== WDR47 (WD repeat domain 47), Macaca fascicularis ==

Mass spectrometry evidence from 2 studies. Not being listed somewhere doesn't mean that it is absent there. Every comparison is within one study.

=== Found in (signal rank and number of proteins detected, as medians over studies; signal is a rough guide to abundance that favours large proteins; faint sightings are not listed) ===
cerebral cortex: rank 300 of 5300 (1 study)
spinal cord: rank 580 of 5200 (1 study)

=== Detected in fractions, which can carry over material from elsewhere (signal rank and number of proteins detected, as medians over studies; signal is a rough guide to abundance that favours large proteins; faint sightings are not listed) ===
cerebral cortex, synaptosomes: rank 790 of 7900 (1 study)